# Oryza sativa Os05g0548100 protein (Os05g0548100) [Q5KQD2]

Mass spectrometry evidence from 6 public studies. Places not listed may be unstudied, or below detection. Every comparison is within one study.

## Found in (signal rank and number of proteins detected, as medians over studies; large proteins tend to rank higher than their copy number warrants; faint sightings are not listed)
* cultured cells — no. 280 of 1900 (1 study)
* shoot (Oryza sativa with Rhizoctonia solani) — no. 1300 of 4300 (1 study)
* shoot — no. 1400 of 4300 (1 study)
* seed — no. 1700 of 6000 (1 study)
* seedling — no. 2300 of 4200 (1 study)
* leaf — no. 3600 of 7500 (3 studies, 1100 to 3900)

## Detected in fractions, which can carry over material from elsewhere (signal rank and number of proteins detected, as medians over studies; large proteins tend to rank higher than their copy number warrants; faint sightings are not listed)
* shoot, extracellular vesicles (Oryza sativa with Rhizoctonia solani) — no. 760 of 3300 (1 study)
* shoot, extracellular vesicles — no. 1000 of 3900 (1 study)

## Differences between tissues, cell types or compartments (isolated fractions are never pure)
* Oryza sativa; seed vs leaf: 2.5× higher (n=3)